Cytochrome c oxidase copper chaperone COX17 (COX17) in Chlorocebus sabaeus

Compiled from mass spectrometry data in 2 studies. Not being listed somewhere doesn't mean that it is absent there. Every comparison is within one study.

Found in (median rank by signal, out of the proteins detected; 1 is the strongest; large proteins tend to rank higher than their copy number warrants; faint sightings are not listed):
Vero E6 cells | #4200 of 6100 (1 study)
Vero E6 cells (Chlorocebus sabaeus with Severe acute respiratory syndrome coronavirus 2) | #4300 of 6100 (1 study)
COS-7 cells | #4800 of 7900 (1 study)